# Lsmem1 – Leucine-rich single-pass membrane protein 1, Mus musculus

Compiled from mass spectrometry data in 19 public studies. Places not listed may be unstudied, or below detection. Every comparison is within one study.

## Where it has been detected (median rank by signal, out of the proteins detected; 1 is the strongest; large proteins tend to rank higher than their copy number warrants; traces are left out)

• cardiomyocytes | rank 2100 of 5800 (2 studies)
• heart | rank 2400 of 5300 (6 studies, 2000 to 3900)
• rectus femoris muscle | rank 1800 of 2700 (1 study)
• heart infarct border zone | rank 1900 of 2900 (1 study)
• gastrocnemius muscle | rank 2500 of 4700 (2 studies, 2200 to 2900)
• skeletal muscle | rank 2600 of 4600 (3 studies, 2200 to 5700)
• right ventricle | rank 3100 of 4900 (1 study)
• soleus muscle | rank 2900 of 4200 (3 studies, 1100 to 3600)

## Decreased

• high-fat diet, L-NAME and chronic hypoxia vs standard chow diet — right ventricle of adult mice — 1.8× (n=4)

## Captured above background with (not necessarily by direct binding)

• astrocyte TurboID endfoot pull-down vs tdTomato control pull-down, both PBS-injected — streptavidin pull-downs of biotinylated proteins from isolated cortical blood vessels of adult mice with astrocyte-specific AAV expression — 2.7× (n=3)
• astrocyte TurboID endfoot pull-down vs tdTomato control pull-down, both LPS-injected — streptavidin pull-downs of biotinylated proteins from isolated cortical blood vessels of adult mice with astrocyte-specific AAV expression — 3.8× (n=3)